== obscnb Obscurin, cytoskeletal calmodulin and titin-interacting RhoGEF b in Danio rerio ==

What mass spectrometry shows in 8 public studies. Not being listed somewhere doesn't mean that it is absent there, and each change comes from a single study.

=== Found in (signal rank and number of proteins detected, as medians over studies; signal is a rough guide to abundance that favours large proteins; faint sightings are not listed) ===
- larval trunk | #120 of 5700 (1 study)
- atrium | #260 of 5300 (1 study)
- ventricle | #250 of 5000 (1 study)
- heart | #440 of 1200 (1 study)
- embryo | #1100 of 4600 (2 studies, 1000 to 1200)
- larva | #1900 of 6000 (1 study)

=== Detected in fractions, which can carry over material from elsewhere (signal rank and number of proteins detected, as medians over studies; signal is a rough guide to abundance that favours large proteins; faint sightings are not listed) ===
- skeletal muscle, mitochondria | #290 of 1100 (1 study)

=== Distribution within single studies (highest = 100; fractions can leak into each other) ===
- fractions of heart ventricle: decellularized extracellular matrix 100, half-decellularized extracellular matrix 98

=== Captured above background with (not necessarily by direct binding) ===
- fully decellularized vs native whole ventricles [ventricles of adult zebrafish hearts]: quantified only in fully decellularized (n=3)
- half-decellularized vs native whole ventricles [ventricles of adult zebrafish hearts]: quantified only in half decellularized (n=3)